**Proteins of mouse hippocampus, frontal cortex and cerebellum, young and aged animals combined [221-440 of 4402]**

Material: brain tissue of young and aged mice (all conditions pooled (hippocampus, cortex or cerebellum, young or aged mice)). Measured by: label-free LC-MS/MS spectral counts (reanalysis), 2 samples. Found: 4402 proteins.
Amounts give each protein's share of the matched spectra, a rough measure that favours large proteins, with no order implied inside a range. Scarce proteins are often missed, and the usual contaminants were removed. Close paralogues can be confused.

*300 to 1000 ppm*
{"gene name": "Aars1", "protein name": "Alanine--tRNA ligase, cytoplasmic"}
{"gene name": "Acad9", "protein name": "Complex I assembly factor ACAD9, mitochondrial"}
{"gene name": "Acat1", "protein name": "Acetyl-CoA acetyltransferase, mitochondrial"}
{"gene name": "Actn1", "protein name": "Alpha-actinin-1"}
{"gene name": "Actr1a", "protein name": "Alpha-centractin"}
{"gene name": "Actr2", "protein name": "Actin-related protein 2"}
{"gene name": "Add1", "protein name": "Alpha-adducin"}
{"gene name": "Add3", "protein name": "Gamma-adducin"}
{"gene name": "Aifm1", "protein name": "Apoptosis-inducing factor 1, mitochondrial"}
{"gene name": "Akap12", "protein name": "A-kinase anchor protein 12"}
{"gene name": "Aldh6a1", "protein name": "Methylmalonate-semialdehyde/malonate-semialdehyde dehydrogenase [acylating], mitochondrial"}
{"gene name": "Amph", "protein name": "Amphiphysin"}
{"gene name": "Ank1", "protein name": "Ankyrin-1"}
{"gene name": "Ank3", "protein name": "Ankyrin-3"}
{"gene name": "Ap2a2", "protein name": "AP-2 complex subunit alpha-2"}
{"gene name": "Ap2b1", "protein name": "AP-2 complex subunit beta"}
{"gene name": "Ap2m1", "protein name": "AP-2 complex subunit mu"}
{"gene name": "Ap3d1", "protein name": "AP-3 complex subunit delta-1"}
{"gene name": "Arhgap35", "protein name": "Rho GTPase-activating protein 35"}
{"gene name": "Arhgap5", "protein name": "Rho GTPase-activating protein 5"}
{"gene name": "Arpc2", "protein name": "Actin-related protein 2/3 complex subunit 2"}
{"gene name": "Atp1b2", "protein name": "Sodium/potassium-transporting ATPase subunit beta-2"}
{"gene name": "Atp5pb", "protein name": "ATP synthase peripheral stalk subunit b, mitochondrial"}
{"gene name": "Atp5po", "protein name": "ATP synthase peripheral stalk subunit OSCP, mitochondrial"}
{"gene name": "Atp6v0a1", "protein name": "V-type proton ATPase 116 kDa subunit a 1"}
{"gene name": "Atp6v1e1", "protein name": "V-type proton ATPase subunit E 1"}
{"gene name": "Atp6v1h", "protein name": "V-type proton ATPase subunit H"}
{"gene name": "Baiap2", "protein name": "BAR/IMD domain-containing adapter protein 2"}
{"gene name": "Bin1", "protein name": "Myc box-dependent-interacting protein 1"}
{"gene name": "Calb2", "protein name": "Calretinin"}
{"gene name": "Canx", "protein name": "Calnexin"}
{"gene name": "Cap2", "protein name": "Adenylyl cyclase-associated protein 2"}
{"gene name": "Capza2", "protein name": "F-actin-capping protein subunit alpha-2"}
{"gene name": "Capzb", "protein name": "F-actin-capping protein subunit beta"}
{"gene name": "Cask", "protein name": "Peripheral plasma membrane protein CASK"}
{"gene name": "Caskin1", "protein name": "Caskin-1"}
{"gene name": "Cbr1", "protein name": "Carbonyl reductase [NADPH] 1"}
{"gene name": "Ccdc88a", "protein name": "Girdin"}
{"gene name": "Cct2", "protein name": "T-complex protein 1 subunit beta"}
{"gene name": "Cct3", "protein name": "T-complex protein 1 subunit gamma"}
{"gene name": "Cct4", "protein name": "T-complex protein 1 subunit delta"}
{"gene name": "Cct5", "protein name": "T-complex protein 1 subunit epsilon"}
{"gene name": "Cct7", "protein name": "T-complex protein 1 subunit eta"}
{"gene name": "Cdc42bpb", "protein name": "Serine/threonine-protein kinase MRCK beta"}
{"gene name": "Cfl1", "protein name": "Cofilin-1"}
{"gene name": "Cisd1", "protein name": "CDGSH iron-sulfur domain-containing protein 1"}
{"gene name": "Clasp1", "protein name": "CLIP-associating protein 1"}
{"gene name": "Clic4", "protein name": "Chloride intracellular channel protein 4"}
{"gene name": "Clip2", "protein name": "CAP-Gly domain-containing linker protein 2"}
{"gene name": "Cops2", "protein name": "COP9 signalosome complex subunit 2"}
{"gene name": "Cops4", "protein name": "COP9 signalosome complex subunit 4"}
{"gene name": "Cse1l", "protein name": "Exportin-2"}
{"gene name": "Cttn", "protein name": "Src substrate cortactin"}
{"gene name": "Cul3", "protein name": "Cullin-3"}
{"gene name": "Cul4b", "protein name": "Cullin-4B"}
{"gene name": "Cul5", "protein name": "Cullin-5"}
{"gene name": "Cycs", "protein name": "Cytochrome c, somatic"}
{"gene name": "Dclk1", "protein name": "Serine/threonine-protein kinase DCLK1"}
{"gene name": "Ddah1", "protein name": "N(G),N(G)-dimethylarginine dimethylaminohydrolase 1"}
{"gene name": "Ddb1", "protein name": "DNA damage-binding protein 1"}
{"gene name": "Ddx1", "protein name": "ATP-dependent RNA helicase DDX1"}
{"gene name": "Ddx5", "protein name": "Probable ATP-dependent RNA helicase DDX5"}
{"gene name": "Dhx9", "protein name": "ATP-dependent RNA helicase A"}
{"gene name": "Dnajc6", "protein name": "Auxilin"}
{"gene name": "Dock9", "protein name": "Dedicator of cytokinesis protein 9"}
{"gene name": "Dpp6", "protein name": "A-type potassium channel modulatory protein DPP6"}
{"gene name": "Eif4a2", "protein name": "Eukaryotic initiation factor 4A-II"}
{"gene name": "Eif4g3", "protein name": "Eukaryotic translation initiation factor 4 gamma 3"}
{"gene name": "Eps15l1", "protein name": "Epidermal growth factor receptor substrate 15-like 1"}
{"gene name": "Etfa", "protein name": "Electron transfer flavoprotein subunit alpha, mitochondrial"}
{"gene name": "Fkbp4", "protein name": "Peptidyl-prolyl cis-trans isomerase FKBP4"}
{"gene name": "Flna", "protein name": "Filamin-A"}
{"gene name": "Fmnl2", "protein name": "Formin-like protein 2"}
{"gene name": "Gad1", "protein name": "Glutamate decarboxylase 1"}
{"gene name": "Gap43", "protein name": "Neuromodulin"}
{"gene name": "Gcn1", "protein name": "Stalled ribosome sensor GCN1"}
{"gene name": "Gfap", "protein name": "Glial fibrillary acidic protein"}
{"gene name": "Glod4", "protein name": "Glyoxalase domain-containing protein 4"}
{"gene name": "Gm6793", "protein name": "Heterogeneous nuclear ribonucleoprotein A3"}
{"gene name": "Gnb1", "protein name": "Guanine nucleotide-binding protein G(I)/G(S)/G(T) subunit beta-1"}
{"gene name": "Gpd1", "protein name": "Glycerol-3-phosphate dehydrogenase [NAD(+)], cytoplasmic"}
{"gene name": "Gprin1", "protein name": "G protein-regulated inducer of neurite outgrowth 1"}
{"gene name": "Gria2", "protein name": "Glutamate receptor 2"}
{"gene name": "Gstp1", "protein name": "Glutathione S-transferase P 1"}
{"gene name": "Hadha", "protein name": "Trifunctional enzyme subunit alpha, mitochondrial"}
{"gene name": "Hadhb", "protein name": "Trifunctional enzyme subunit beta, mitochondrial"}
{"gene name": "Hist2h2aa1", "protein name": "Histone H2A type 2-A"}
{"gene name": "Hnrnpa2b1", "protein name": "Heterogeneous nuclear ribonucleoproteins A2/B1"}
{"gene name": "Hnrnpk", "protein name": "Heterogeneous nuclear ribonucleoprotein K"}
{"gene name": "Hnrnpl", "protein name": "Heterogeneous nuclear ribonucleoprotein L"}
{"gene name": "Hnrnpr", "protein name": "Heterogeneous nuclear ribonucleoprotein Q"}
{"gene name": "Hnrnpul2", "protein name": "Heterogeneous nuclear ribonucleoprotein U-like protein 2"}
{"gene name": "Hp1bp3", "protein name": "Heterochromatin protein 1-binding protein 3"}
{"gene name": "Huwe1", "protein name": "E3 ubiquitin-protein ligase HUWE1"}
{"gene name": "Hyou1", "protein name": "Hypoxia up-regulated protein 1"}
{"gene name": "Iars1", "protein name": "Isoleucine--tRNA ligase, cytoplasmic"}
{"gene name": "Iars2", "protein name": "Isoleucine--tRNA ligase, mitochondrial"}
{"gene name": "Idh2", "protein name": "Isocitrate dehydrogenase [NADP], mitochondrial"}
{"gene name": "Idh3b", "protein name": "Isocitrate dehydrogenase"}
{"gene name": "Idh3g", "protein name": "Isocitrate dehydrogenase [NAD] subunit gamma 1, mitochondrial"}
{"gene name": "Ilf3", "protein name": "Interleukin enhancer-binding factor 3"}
{"gene name": "Iqsec1", "protein name": "IQ motif and SEC7 domain-containing protein 1"}
{"gene name": "Kif21a", "protein name": "Kinesin-like protein KIF21A"}
{"gene name": "Kif5b", "protein name": "Kinesin-1 heavy chain"}
{"gene name": "Klc1", "protein name": "Kinesin light chain 1"}
{"gene name": "Ktn1", "protein name": "Kinectin"}
{"gene name": "Lamc1", "protein name": "Laminin subunit gamma-1"}
{"gene name": "Lap3", "protein name": "Cytosol aminopeptidase"}
{"gene name": "Letm1", "protein name": "Mitochondrial proton/calcium exchanger protein"}
{"gene name": "Lmna", "protein name": "Prelamin-A/C"}
{"gene name": "Lmnb2", "protein name": "Lamin-B2"}
{"gene name": "Lonp1", "protein name": "Lon protease homolog, mitochondrial"}
{"gene name": "Lrp1", "protein name": "Prolow-density lipoprotein receptor-related protein 1"}
{"gene name": "Lsamp", "protein name": "Limbic system-associated membrane protein"}
{"gene name": "Lta4h", "protein name": "Leukotriene A-4 hydrolase"}
{"gene name": "Macroh2a1", "protein name": "Core histone macro-H2A.1"}
{"gene name": "Maob", "protein name": "Amine oxidase [flavin-containing] B"}
{"gene name": "Mapk1", "protein name": "Mitogen-activated protein kinase 1"}
{"gene name": "Matr3", "protein name": "Matrin-3"}
{"gene name": "Mecp2", "protein name": "Methyl-CpG-binding protein 2"}
{"gene name": "Mthfd1", "protein name": "C-1-tetrahydrofolate synthase, cytoplasmic"}
{"gene name": "Myh11", "protein name": "Myosin-11"}
{"gene name": "Myo1d", "protein name": "Unconventional myosin-Id"}
{"gene name": "Myo6", "protein name": "Unconventional myosin-VI"}
{"gene name": "Napg", "protein name": "Gamma-soluble NSF attachment protein"}
{"gene name": "Ndufs2", "protein name": "NADH dehydrogenase [ubiquinone] iron-sulfur protein 2, mitochondrial"}
{"gene name": "Nfasc", "protein name": "Neurofascin"}
{"gene name": "Nme2", "protein name": "Nucleoside diphosphate kinase B"}
{"gene name": "Nnt", "protein name": "NAD(P) transhydrogenase, mitochondrial"}
{"gene name": "Nos1", "protein name": "Nitric oxide synthase 1"}
{"gene name": "Nrcam", "protein name": "Neuronal cell adhesion molecule"}
{"gene name": "Nrxn3", "protein name": "Neurexin-3"}
{"gene name": "Ogt", "protein name": "UDP-N-acetylglucosamine--peptide N-acetylglucosaminyltransferase 110 kDa subunit"}
{"gene name": "Ola1", "protein name": "Obg-like ATPase 1"}
{"gene name": "Oxct1", "protein name": "Succinyl-CoA:3-ketoacid coenzyme A transferase 1, mitochondrial"}
{"gene name": "Pabpc1", "protein name": "Polyadenylate-binding protein 1"}
{"gene name": "Pacsin1", "protein name": "Protein kinase C and casein kinase substrate in neurons protein 1"}
{"gene name": "Pafah1b1", "protein name": "Platelet-activating factor acetylhydrolase IB subunit beta"}
{"gene name": "Palm", "protein name": "Paralemmin-1"}
{"gene name": "Pals2", "protein name": "Protein PALS2"}
{"gene name": "Pdcd6ip", "protein name": "Programmed cell death 6-interacting protein"}
{"gene name": "Pdha1", "protein name": "Pyruvate dehydrogenase E1 component subunit alpha, somatic form, mitochondrial"}
{"gene name": "Pdhb", "protein name": "Pyruvate dehydrogenase E1 component subunit beta, mitochondrial"}
{"gene name": "Pdia4", "protein name": "Protein disulfide-isomerase A4"}
{"gene name": "Pfkp", "protein name": "ATP-dependent 6-phosphofructokinase, platelet type"}
{"gene name": "Phyhipl", "protein name": "Phytanoyl-CoA hydroxylase-interacting protein-like"}
{"gene name": "Pitpna", "protein name": "Phosphatidylinositol transfer protein alpha isoform"}
{"gene name": "Plcb1", "protein name": "1-phosphatidylinositol 4,5-bisphosphate phosphodiesterase beta-1"}
{"gene name": "Pls3", "protein name": "Plastin-3"}
{"gene name": "Por", "protein name": "NADPH--cytochrome P450 reductase"}
{"gene name": "Ppfia3", "protein name": "Liprin-alpha-3"}
{"gene name": "Ppia", "protein name": "Peptidyl-prolyl cis-trans isomerase A"}
{"gene name": "Ppp5c", "protein name": "Serine/threonine-protein phosphatase 5"}
{"gene name": "Prdx1", "protein name": "Peroxiredoxin-1"}
{"gene name": "Prdx5", "protein name": "Peroxiredoxin-5, mitochondrial"}
{"gene name": "Prdx6", "protein name": "Peroxiredoxin-6"}
{"gene name": "Prep", "protein name": "Prolyl endopeptidase"}
{"gene name": "Prkcb", "protein name": "Protein kinase C beta type"}
{"gene name": "Prkce", "protein name": "Protein kinase C epsilon type"}
{"gene name": "Prkcg", "protein name": "Protein kinase C gamma type"}
{"gene name": "Prpf8", "protein name": "Pre-mRNA-processing-splicing factor 8"}
{"gene name": "Psat1", "protein name": "Phosphoserine aminotransferase"}
{"gene name": "Psmd1", "protein name": "26S proteasome non-ATPase regulatory subunit 1"}
{"gene name": "Psmd11", "protein name": "26S proteasome non-ATPase regulatory subunit 11"}
{"gene name": "Pvalb", "protein name": "Parvalbumin alpha"}
{"gene name": "Pzp", "protein name": "Pregnancy zone protein"}
{"gene name": "Qdpr", "protein name": "Dihydropteridine reductase"}
{"gene name": "Rab11b", "protein name": "Ras-related protein Rab-11B"}
{"gene name": "Rap1gap", "protein name": "Rap1 GTPase-activating protein 1"}
{"gene name": "Rars1", "protein name": "Arginine--tRNA ligase, cytoplasmic"}
{"gene name": "Rdx", "protein name": "Radixin"}
{"gene name": "Rims1", "protein name": "Regulating synaptic membrane exocytosis protein 1"}
{"gene name": "Rph3a", "protein name": "Rabphilin-3A"}
{"gene name": "Rpl3", "protein name": "Large ribosomal subunit protein uL3"}
{"gene name": "Rps27a", "protein name": "Ubiquitin-ribosomal protein eS31 fusion protein"}
{"gene name": "Rps3a", "protein name": "Small ribosomal subunit protein eS1"}
{"gene name": "Rps6ka1", "protein name": "Ribosomal protein S6 kinase alpha-1"}
{"gene name": "Rtcb", "protein name": "RNA-splicing ligase RtcB homolog"}
{"gene name": "Rtn1", "protein name": "Reticulon-1"}
{"gene name": "Rtn3", "protein name": "Reticulon-3"}
{"gene name": "Rufy3", "protein name": "Protein RUFY3"}
{"gene name": "Sdha", "protein name": "Succinate dehydrogenase [ubiquinone] flavoprotein subunit, mitochondrial"}
{"gene name": "Septin11", "protein name": "Septin-11"}
{"gene name": "Septin4", "protein name": "Septin-4"}
{"gene name": "Septin5", "protein name": "Septin-5"}
{"gene name": "Septin8", "protein name": "Septin-8"}
{"gene name": "Sf3a1", "protein name": "Splicing factor 3A subunit 1"}
{"gene name": "Sf3b1", "protein name": "Splicing factor 3B subunit 1"}
{"gene name": "Shank1", "protein name": "SH3 and multiple ankyrin repeat domains protein 1"}
{"gene name": "Sirt2", "protein name": "NAD-dependent protein deacetylase sirtuin-2"}
{"gene name": "Slc1a3", "protein name": "Excitatory amino acid transporter 1"}
{"gene name": "Slc25a12", "protein name": "Electrogenic aspartate/glutamate antiporter SLC25A12, mitochondrial"}
{"gene name": "Slc25a22", "protein name": "Mitochondrial glutamate carrier 1"}
{"gene name": "Slc25a5", "protein name": "ADP/ATP translocase 2"}
{"gene name": "Slc3a2", "protein name": "Amino acid transporter heavy chain SLC3A2"}
{"gene name": "Slc4a10", "protein name": "Sodium-driven chloride bicarbonate exchanger"}
{"gene name": "Slc4a4", "protein name": "Electrogenic sodium bicarbonate cotransporter 1"}
{"gene name": "Smc1a", "protein name": "Structural maintenance of chromosomes protein 1A"}
{"gene name": "Srcin1", "protein name": "SRC kinase signaling inhibitor 1"}
{"gene name": "Srgap3", "protein name": "SLIT-ROBO Rho GTPase-activating protein 3"}
{"gene name": "Syngap1", "protein name": "Ras/Rap GTPase-activating protein SynGAP"}
{"gene name": "Tcp1", "protein name": "T-complex protein 1 subunit alpha"}
{"gene name": "Tomm70", "protein name": "Mitochondrial import receptor subunit TOM70"}
{"gene name": "Tpp2", "protein name": "Tripeptidyl-peptidase 2"}
{"gene name": "Trim28", "protein name": "Transcription intermediary factor 1-beta"}
{"gene name": "Tubb4a", "protein name": "Tubulin beta-4A chain"}
{"gene name": "Tufm", "protein name": "Elongation factor Tu, mitochondrial"}
{"gene name": "Ubr4", "protein name": "E3 ubiquitin-protein ligase UBR4"}
{"gene name": "Ugp2", "protein name": "UTP--glucose-1-phosphate uridylyltransferase"}
{"gene name": "Uqcrc1", "protein name": "Cytochrome b-c1 complex subunit 1, mitochondrial"}
{"gene name": "Usp5", "protein name": "Ubiquitin carboxyl-terminal hydrolase 5"}
{"gene name": "Vdac2", "protein name": "Non-selective voltage-gated ion channel VDAC2"}
{"gene name": "Vdac3", "protein name": "Non-selective voltage-gated ion channel VDAC3"}
{"gene name": "Vim", "protein name": "Vimentin"}
{"gene name": "Vps13a", "protein name": "Intermembrane lipid transfer protein VPS13A"}
{"gene name": "Vps13c", "protein name": "Intermembrane lipid transfer protein VPS13C"}
{"gene name": "Wdr7", "protein name": "WD repeat-containing protein 7"}
{"gene name": "Xpo1", "protein name": "Exportin-1"}
{"gene name": "Yars1", "protein name": "Tyrosine--tRNA ligase, cytoplasmic"}
{"gene name": "Ywhah", "protein name": "14-3-3 protein eta"}